Limiting CO2-inducible protein B/C beta carbonyic anhydrase domain-containing protein (THAPSDRAFT_bd1765) in Thalassiosira pseudonana

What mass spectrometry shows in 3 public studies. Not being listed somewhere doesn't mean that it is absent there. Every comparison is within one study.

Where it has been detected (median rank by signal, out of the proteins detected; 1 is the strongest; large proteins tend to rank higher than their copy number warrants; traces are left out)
cultured cells; no. 450 of 2700 (3 studies, 280 to 800)

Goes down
high pCO2 low pH vs low pCO2 low pH — Thalassiosira pseudonana CCMP1335 cell cultures grown in pH-stat — 1.6× (n=4)
high pCO2 low pH vs low pCO2 high pH — Thalassiosira pseudonana CCMP1335 cell cultures grown in pH-stat — 1.7× (n=4)